# Karybeta3 FI07923p in Drosophila melanogaster [Q9VN44]

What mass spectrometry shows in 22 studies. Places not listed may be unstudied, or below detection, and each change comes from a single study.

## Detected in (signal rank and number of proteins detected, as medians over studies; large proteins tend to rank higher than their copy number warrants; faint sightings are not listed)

- S2R+ cells | #16 of 4200 (1 study)
- S2 cells (Drosophila melanogaster with Cricket paralysis virus) | #90 of 1400 (1 study)
- S2 cells | #93 of 1400 (1 study)
- trachea | #88 of 700 (1 study)
- testis | #330 of 5700 (1 study)
- embryo | #180 of 1600 (1 study)
- whole body | #420 of 3100 (3 studies, 300 to 780)
- prepupa | #630 of 6900 (1 study)
- flight muscle | #420 of 2200 (1 study)
- head | #690 of 5300 (3 studies, 650 to 1000)
- larva | #680 of 5100 (2 studies, 630 to 740)
- midgut | #430 of 1400 (3 studies, 190 to 750)
- male accessory gland | #870 of 1500 (1 study)

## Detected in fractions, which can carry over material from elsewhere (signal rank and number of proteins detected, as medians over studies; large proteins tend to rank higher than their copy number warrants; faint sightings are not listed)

- S2 cells, lipid droplets | #34 of 4100 (1 study)
- L2-4 cells, cytoplasm | #210 of 3300 (1 study)
- L2-4 cells, membranes | #270 of 3900 (1 study)
- L2-4 cells, soluble nuclear extract | #470 of 3800 (1 study)
- embryo, nucleus | #600 of 3600 (1 study)
- Kc167 cells, nucleus | #640 of 3600 (1 study)
- L2-4 cells, chromatin | #630 of 3400 (1 study)
- L2-4 cells, final pellet | #830 of 3300 (1 study)

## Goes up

- dissected guts of adult male Drosophila melanogaster | P. entomophila infection (6 h) vs uninfected | 1.8-fold (n=5)
- dissected guts of adult male Drosophila melanogaster | P. entomophila infection (16 h) vs uninfected | 2.1-fold (n=5)
- dissected guts of adult female Drosophila melanogaster | P. entomophila infection (16 h) vs uninfected | 4.1-fold (n=5)

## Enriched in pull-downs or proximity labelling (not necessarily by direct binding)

- oligo-dT polyA+ RNA pull-downs from Drosophila S2 cells | formaldehyde crosslinked vs non-crosslinked | 19-fold (n=3)